Title: PHIKZ260.1 (L7SZ42) in Pseudomonas phage phiKZ

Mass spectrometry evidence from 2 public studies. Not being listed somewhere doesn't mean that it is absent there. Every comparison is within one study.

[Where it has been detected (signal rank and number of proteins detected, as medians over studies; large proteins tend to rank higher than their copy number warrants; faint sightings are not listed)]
- cultured cells (Pseudomonas aeruginosa with Pseudomonas phage phiKZ): #870 of 3000 (2 studies, 750 to 1000)

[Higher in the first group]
- Pseudomonas aeruginosa cells grown in culture; phiKZ infection (5 min) vs uninfected, without Juk: 4x (n=3)

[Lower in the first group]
- Pseudomonas aeruginosa cells grown in culture; Juk-expressing vs Juk-lacking cells, both infected with phiKZ for 5 min: 2.4x (n=3)